# Schizosaccharomyces pombe rpl803 Large ribosomal subunit protein uL2C [P0CT72]

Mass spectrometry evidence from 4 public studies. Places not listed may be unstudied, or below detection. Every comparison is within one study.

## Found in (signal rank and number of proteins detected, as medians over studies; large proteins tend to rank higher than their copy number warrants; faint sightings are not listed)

* cultured cells | no. 360 of 2400 (2 studies, 77 to 640)

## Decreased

* phosphate-free medium for 4 h vs before starvation [Schizosaccharomyces pombe whole-cell lysates]: 1.4×
* phosphate-free medium for 8 h vs before starvation [Schizosaccharomyces pombe whole-cell lysates]: 2.4×
* phosphate-free medium for 12 h vs before starvation [Schizosaccharomyces pombe whole-cell lysates]: 3.2×
* phosphate-free medium for 24 h vs before starvation [Schizosaccharomyces pombe whole-cell lysates]: 4.6×

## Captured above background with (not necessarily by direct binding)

* Hap2-GFP pull-down vs untagged control [anti-GFP pull-downs from fission yeast cells]: 3.1× (n=3)